Title: ATP5PO (ATP synthase peripheral stalk subunit OSCP, mitochondrial), Felis catus

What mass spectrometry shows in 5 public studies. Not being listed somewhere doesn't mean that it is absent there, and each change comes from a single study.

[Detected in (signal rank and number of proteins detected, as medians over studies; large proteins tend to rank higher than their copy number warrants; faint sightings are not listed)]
* oocytes: rank 130 of 3200 (1 study)
* brain: rank 130 of 1300 (1 study)
* skeletal muscle: rank 190 of 2100 (1 study)
* heart: rank 100 of 530 (1 study)
* renal cortex: rank 460 of 2600 (1 study)
* renal medulla: rank 520 of 2400 (1 study)